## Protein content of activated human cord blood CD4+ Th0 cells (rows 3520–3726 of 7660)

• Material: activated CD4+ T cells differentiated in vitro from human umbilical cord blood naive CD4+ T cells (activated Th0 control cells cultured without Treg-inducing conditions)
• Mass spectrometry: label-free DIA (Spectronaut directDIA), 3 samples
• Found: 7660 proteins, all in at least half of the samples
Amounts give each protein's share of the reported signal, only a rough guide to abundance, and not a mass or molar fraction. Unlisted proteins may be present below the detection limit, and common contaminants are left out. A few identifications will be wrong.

{"gene": "EIF2B4", "protein id": "Q9UI10", "share (ppm)": 13}
{"gene": "AP1G2", "protein id": "O75843", "share (ppm)": 13}
{"gene": "PRCP", "protein id": "P42785", "share (ppm)": 13}
{"gene": "KDELR2", "protein id": "P33947", "share (ppm)": 13}
{"gene": "XPO7", "protein id": "Q9UIA9", "share (ppm)": 13}
{"gene": "ASCC3", "protein id": "Q8N3C0", "share (ppm)": 13}
{"gene": "SP1", "protein id": "P08047", "share (ppm)": 13}
{"gene": "CENPT", "protein id": "Q96BT3", "share (ppm)": 12}
{"gene": "ANAPC10", "protein id": "Q9UM13", "share (ppm)": 12}
{"gene": "XPNPEP3", "protein id": "Q9NQH7", "share (ppm)": 12}
{"gene": "HELZ", "protein id": "P42694", "share (ppm)": 12}
{"gene": "GAPVD1", "protein id": "Q14C86", "share (ppm)": 12}
{"gene": "ABHD14B", "protein id": "Q96IU4", "share (ppm)": 12}
{"gene": "TDRKH", "protein id": "Q9Y2W6", "share (ppm)": 12}
{"gene": "TMEM41A", "protein id": "Q96HV5", "share (ppm)": 12}
{"gene": "MTOR", "protein id": "P42345", "share (ppm)": 12}
{"gene": "ELMO2", "protein id": "Q96JJ3", "share (ppm)": 12}
{"gene": "PSME3", "protein id": "P61289", "share (ppm)": 12}
{"gene": "NCAPG2", "protein id": "Q86XI2", "share (ppm)": 12}
{"gene": "PEX1", "protein id": "O43933", "share (ppm)": 12}
{"gene": "CTDSP1", "protein id": "Q9GZU7", "share (ppm)": 12}
{"gene": "CD2AP", "protein id": "Q9Y5K6", "share (ppm)": 12}
{"gene": "ATP6V1C1", "protein id": "P21283", "share (ppm)": 12}
{"gene": "HSPA14", "protein id": "Q0VDF9", "share (ppm)": 12}
{"gene": "QRSL1", "protein id": "Q9H0R6", "share (ppm)": 12}
{"gene": "ADK", "protein id": "P55263", "share (ppm)": 12}
{"gene": "NBN", "protein id": "O60934", "share (ppm)": 12}
{"gene": "TERF1", "protein id": "P54274", "share (ppm)": 12}
{"gene": "ITFG1", "protein id": "Q8TB96", "share (ppm)": 12}
{"gene": "CCDC71", "protein id": "Q8IV32", "share (ppm)": 12}
{"gene": "EML4", "protein id": "Q9HC35", "share (ppm)": 12}
{"gene": "DNM1L", "protein id": "O00429", "share (ppm)": 12}
{"gene": "TMEM177", "protein id": "Q53S58", "share (ppm)": 12}
{"gene": "MED23", "protein id": "Q9ULK4", "share (ppm)": 12}
{"gene": "SNX2", "protein id": "O60749", "share (ppm)": 12}
{"gene": "VPS18", "protein id": "Q9P253", "share (ppm)": 12}
{"gene": "KAT5", "protein id": "Q92993", "share (ppm)": 12}
{"gene": "GOLGA3", "protein id": "Q08378", "share (ppm)": 12}
{"gene": "COQ8B", "protein id": "Q96D53", "share (ppm)": 12}
{"gene": "BCL2L11", "protein id": "O43521", "share (ppm)": 12}
{"gene": "NSMCE2", "protein id": "Q96MF7", "share (ppm)": 12}
{"gene": "ANO6", "protein id": "Q4KMQ2", "share (ppm)": 12}
{"gene": "INTS9", "protein id": "Q9NV88", "share (ppm)": 12}
{"gene": "NUDT5", "protein id": "Q9UKK9", "share (ppm)": 12}
{"gene": "SH3KBP1", "protein id": "Q96B97", "share (ppm)": 12}
{"gene": "WAPL", "protein id": "Q7Z5K2", "share (ppm)": 12}
{"gene": "DNAJC1", "protein id": "Q96KC8", "share (ppm)": 12}
{"gene": "SYAP1", "protein id": "Q96A49", "share (ppm)": 12}
{"gene": "PARP12", "protein id": "Q9H0J9", "share (ppm)": 12}
{"gene": "WDR77", "protein id": "Q9BQA1", "share (ppm)": 12}
{"gene": "GINS1", "protein id": "Q14691", "share (ppm)": 12}
{"gene": "CHCHD7", "protein id": "Q9BUK0", "share (ppm)": 12}
{"gene": "ITGA6", "protein id": "P23229", "share (ppm)": 12}
{"gene": "CHEK1", "protein id": "O14757", "share (ppm)": 12}
{"gene": "ABCB6", "protein id": "Q9NP58", "share (ppm)": 12}
{"gene": "PNPLA8", "protein id": "Q9NP80", "share (ppm)": 12}
{"gene": "DDT", "protein id": "P30046", "share (ppm)": 12}
{"gene": "NTHL1", "protein id": "P78549", "share (ppm)": 12}
{"gene": "GBF1", "protein id": "Q92538", "share (ppm)": 12}
{"gene": "CASP3", "protein id": "P42574", "share (ppm)": 12}
{"gene": "SEC22A", "protein id": "Q96IW7", "share (ppm)": 12}
{"gene": "APH1A", "protein id": "Q96BI3", "share (ppm)": 12}
{"gene": "POLA1", "protein id": "P09884", "share (ppm)": 12}
{"gene": "NUDCD1", "protein id": "Q96RS6", "share (ppm)": 12}
{"gene": "CRAT", "protein id": "P43155", "share (ppm)": 12}
{"gene": "PKMYT1", "protein id": "Q99640", "share (ppm)": 12}
{"gene": "GTF2H2C", "protein id": "Q6P1K8", "share (ppm)": 12}
{"gene": "POLD3", "protein id": "Q15054", "share (ppm)": 12}
{"gene": "NCAPH", "protein id": "Q15003", "share (ppm)": 12}
{"gene": "TXNRD2", "protein id": "Q9NNW7", "share (ppm)": 12}
{"gene": "PFDN6", "protein id": "O15212", "share (ppm)": 12}
{"gene": "CEP57", "protein id": "Q86XR8", "share (ppm)": 12}
{"gene": "PCBD2", "protein id": "Q9H0N5", "share (ppm)": 12}
{"gene": "SIRT3", "protein id": "Q9NTG7", "share (ppm)": 12}
{"gene": "ZNF598", "protein id": "Q86UK7", "share (ppm)": 12}
{"gene": "NAPB", "protein id": "Q9H115", "share (ppm)": 12}
{"gene": "SELENOI", "protein id": "Q9C0D9", "share (ppm)": 12}
{"gene": "SLC30A5", "protein id": "Q8TAD4", "share (ppm)": 12}
{"gene": "COX16", "protein id": "Q9P0S2", "share (ppm)": 12}
{"gene": "CDK12", "protein id": "Q9NYV4", "share (ppm)": 12}
{"gene": "ANKRD13A", "protein id": "Q8IZ07", "share (ppm)": 12}
{"gene": "ATP11B", "protein id": "Q9Y2G3", "share (ppm)": 12}
{"gene": "MITD1", "protein id": "Q8WV92", "share (ppm)": 12}
{"gene": "BLOC1S1", "protein id": "P78537", "share (ppm)": 12}
{"gene": "CCR4", "protein id": "P51679", "share (ppm)": 12}
{"gene": "AP3B1", "protein id": "O00203", "share (ppm)": 12}
{"gene": "PIP4P2", "protein id": "Q8N4L2", "share (ppm)": 12}
{"gene": "SLC5A3", "protein id": "P53794", "share (ppm)": 12}
{"gene": "IL27RA", "protein id": "Q6UWB1", "share (ppm)": 12}
{"gene": "PTCD1", "protein id": "O75127", "share (ppm)": 12}
{"gene": "TXN2", "protein id": "Q99757", "share (ppm)": 12}
{"gene": "THNSL1", "protein id": "Q8IYQ7", "share (ppm)": 12}
{"gene": "CLDND1", "protein id": "Q9NY35", "share (ppm)": 12}
{"gene": "CMTR1", "protein id": "Q8N1G2", "share (ppm)": 12}
{"gene": "FAS", "protein id": "P25445", "share (ppm)": 12}
{"gene": "STK17B", "protein id": "O94768", "share (ppm)": 12}
{"gene": "CKAP2L", "protein id": "Q8IYA6", "share (ppm)": 12}
{"gene": "MRPL55", "protein id": "Q7Z7F7", "share (ppm)": 12}
{"gene": "DCP1A", "protein id": "Q9NPI6", "share (ppm)": 12}
{"gene": "MED14", "protein id": "O60244", "share (ppm)": 12}
{"gene": "INTS15", "protein id": "Q96N11", "share (ppm)": 12}
{"gene": "LRRC8D", "protein id": "Q7L1W4", "share (ppm)": 12}
{"gene": "RAD1", "protein id": "O60671", "share (ppm)": 12}
{"gene": "TOR1AIP2", "protein id": "Q8NFQ8", "share (ppm)": 12}
{"gene": "VKORC1", "protein id": "Q9BQB6", "share (ppm)": 12}
{"gene": "WBP2", "protein id": "Q969T9", "share (ppm)": 12}
{"gene": "PLIN3", "protein id": "O60664", "share (ppm)": 12}
{"gene": "QDPR", "protein id": "P09417", "share (ppm)": 12}
{"gene": "SLC5A6", "protein id": "Q9Y289", "share (ppm)": 12}
{"gene": "LRRC40", "protein id": "Q9H9A6", "share (ppm)": 12}
{"gene": "STAT2", "protein id": "P52630", "share (ppm)": 12}
{"gene": "NMNAT1", "protein id": "Q9HAN9", "share (ppm)": 12}
{"gene": "MSANTD7", "protein id": "A0A1W2PQ72", "share (ppm)": 12}
{"gene": "INPP5K", "protein id": "Q9BT40", "share (ppm)": 11}
{"gene": "CSNK1G3", "protein id": "Q9Y6M4", "share (ppm)": 11}
{"gene": "HEXB", "protein id": "P07686", "share (ppm)": 11}
{"gene": "PSMB5", "protein id": "P28074", "share (ppm)": 11}
{"gene": "GALNT4", "protein id": "Q8N4A0", "share (ppm)": 11}
{"gene": "MRPL30", "protein id": "Q8TCC3", "share (ppm)": 11}
{"gene": "MIER1", "protein id": "Q8N108", "share (ppm)": 11}
{"gene": "ABAT", "protein id": "P80404", "share (ppm)": 11}
{"gene": "NSRP1", "protein id": "Q9H0G5", "share (ppm)": 11}
{"gene": "UBE2G2", "protein id": "P60604", "share (ppm)": 11}
{"gene": "HEBP1", "protein id": "Q9NRV9", "share (ppm)": 11}
{"gene": "PPP6R3", "protein id": "Q5H9R7", "share (ppm)": 11}
{"gene": "TYSND1", "protein id": "Q2T9J0", "share (ppm)": 11}
{"gene": "TSN", "protein id": "Q15631", "share (ppm)": 11}
{"gene": "CDK10", "protein id": "Q15131", "share (ppm)": 11}
{"gene": "SNX17", "protein id": "Q15036", "share (ppm)": 11}
{"gene": "FASTKD3", "protein id": "Q14CZ7", "share (ppm)": 11}
{"gene": "SHOC2", "protein id": "Q9UQ13", "share (ppm)": 11}
{"gene": "PAFAH1B2", "protein id": "P68402", "share (ppm)": 11}
{"gene": "ERCC3", "protein id": "P19447", "share (ppm)": 11}
{"gene": "TOR2A", "protein id": "Q5JU69", "share (ppm)": 11}
{"gene": "RSBN1L", "protein id": "Q6PCB5", "share (ppm)": 11}
{"gene": "TAPT1", "protein id": "Q6NXT6", "share (ppm)": 11}
{"gene": "DGAT1", "protein id": "O75907", "share (ppm)": 11}
{"gene": "ZMAT2", "protein id": "Q96NC0", "share (ppm)": 11}
{"gene": "PRR14", "protein id": "Q9BWN1", "share (ppm)": 11}
{"gene": "GNAQ", "protein id": "P50148", "share (ppm)": 11}
{"gene": "TFG", "protein id": "Q92734", "share (ppm)": 11}
{"gene": "CEP55", "protein id": "Q53EZ4", "share (ppm)": 11}
{"gene": "SLC27A1", "protein id": "Q6PCB7", "share (ppm)": 11}
{"gene": "SH3GLB1", "protein id": "Q9Y371", "share (ppm)": 11}
{"gene": "BOLA2", "protein id": "Q9H3K6", "share (ppm)": 11}
{"gene": "MED30", "protein id": "Q96HR3", "share (ppm)": 11}
{"gene": "TK1", "protein id": "P04183", "share (ppm)": 11}
{"gene": "ELP1", "protein id": "O95163", "share (ppm)": 11}
{"gene": "SYTL3", "protein id": "Q4VX76", "share (ppm)": 11}
{"gene": "EPHX1", "protein id": "P07099", "share (ppm)": 11}
{"gene": "CRKL", "protein id": "P46109", "share (ppm)": 11}
{"gene": "PRIM2", "protein id": "P49643", "share (ppm)": 11}
{"gene": "MICU2", "protein id": "Q8IYU8", "share (ppm)": 11}
{"gene": "GOPC", "protein id": "Q9HD26", "share (ppm)": 11}
{"gene": "COX18", "protein id": "Q8N8Q8", "share (ppm)": 11}
{"gene": "ASPHD2", "protein id": "Q6ICH7", "share (ppm)": 11}
{"gene": "INTS6L", "protein id": "Q5JSJ4", "share (ppm)": 11}
{"gene": "LRCH1", "protein id": "Q9Y2L9", "share (ppm)": 11}
{"gene": "ALG12", "protein id": "Q9BV10", "share (ppm)": 11}
{"gene": "ASF1A", "protein id": "Q9Y294", "share (ppm)": 11}
{"gene": "ARMCX1", "protein id": "Q9P291", "share (ppm)": 11}
{"gene": "POLA2", "protein id": "Q14181", "share (ppm)": 11}
{"gene": "ADPRS", "protein id": "Q9NX46", "share (ppm)": 11}
{"gene": "MED24", "protein id": "O75448", "share (ppm)": 11}
{"gene": "ACTR1B", "protein id": "P42025", "share (ppm)": 11}
{"gene": "PBDC1", "protein id": "Q9BVG4", "share (ppm)": 11}
{"gene": "XRN1", "protein id": "Q8IZH2", "share (ppm)": 11}
{"gene": "SLC9A1", "protein id": "P19634", "share (ppm)": 11}
{"gene": "CXCR4", "protein id": "P61073", "share (ppm)": 11}
{"gene": "BRCC3", "protein id": "P46736", "share (ppm)": 11}
{"gene": "SEC23IP", "protein id": "Q9Y6Y8", "share (ppm)": 11}
{"gene": "XXYLT1", "protein id": "Q8NBI6", "share (ppm)": 11}
{"gene": "GINS3", "protein id": "Q9BRX5", "share (ppm)": 11}
{"gene": "NCAPD3", "protein id": "P42695", "share (ppm)": 11}
{"gene": "RPS6KA3", "protein id": "P51812", "share (ppm)": 11}
{"gene": "SDCBP", "protein id": "O00560", "share (ppm)": 11}
{"gene": "MTIF2", "protein id": "P46199", "share (ppm)": 11}
{"gene": "IP6K1", "protein id": "Q92551", "share (ppm)": 11}
{"gene": "MLLT1", "protein id": "Q03111", "share (ppm)": 11}
{"gene": "UBP1", "protein id": "Q9NZI7", "share (ppm)": 11}
{"gene": "GFM2", "protein id": "Q969S9", "share (ppm)": 11}
{"gene": "MDM1", "protein id": "Q8TC05", "share (ppm)": 11}
{"gene": "ZMYND11", "protein id": "Q15326", "share (ppm)": 11}
{"gene": "NEU1", "protein id": "Q99519", "share (ppm)": 11}
{"gene": "ROCK1", "protein id": "Q13464", "share (ppm)": 11}
{"gene": "KMT2C", "protein id": "Q8NEZ4", "share (ppm)": 11}
{"gene": "OXNAD1", "protein id": "Q96HP4", "share (ppm)": 11}
{"gene": "GLA", "protein id": "P06280", "share (ppm)": 11}
{"gene": "DLG1", "protein id": "Q12959", "share (ppm)": 11}
{"gene": "PSEN1", "protein id": "P49768", "share (ppm)": 11}
{"gene": "ADCK5", "protein id": "Q3MIX3", "share (ppm)": 11}
{"gene": "PEX13", "protein id": "Q92968", "share (ppm)": 11}
{"gene": "OSBPL9", "protein id": "Q96SU4", "share (ppm)": 11}
{"gene": "ABCD1", "protein id": "P33897", "share (ppm)": 11}
{"gene": "ATP5IF1", "protein id": "Q9UII2", "share (ppm)": 11}
{"gene": "LPIN2", "protein id": "Q92539", "share (ppm)": 11}
{"gene": "BABAM1", "protein id": "Q9NWV8", "share (ppm)": 11}
{"gene": "MARCKSL1", "protein id": "P49006", "share (ppm)": 11}
{"gene": "GNS", "protein id": "P15586", "share (ppm)": 11}
{"gene": "KEAP1", "protein id": "Q14145", "share (ppm)": 11}
{"gene": "CHMP4A", "protein id": "Q9BY43", "share (ppm)": 11}
{"gene": "PECR", "protein id": "Q9BY49", "share (ppm)": 11}
{"gene": "CCDC90B", "protein id": "Q9GZT6", "share (ppm)": 11}
{"gene": "PRC1", "protein id": "O43663", "share (ppm)": 11}
{"gene": "CCNB2", "protein id": "O95067", "share (ppm)": 11}
{"gene": "TBP", "protein id": "P20226", "share (ppm)": 11}
{"gene": "GCC2", "protein id": "Q8IWJ2", "share (ppm)": 11}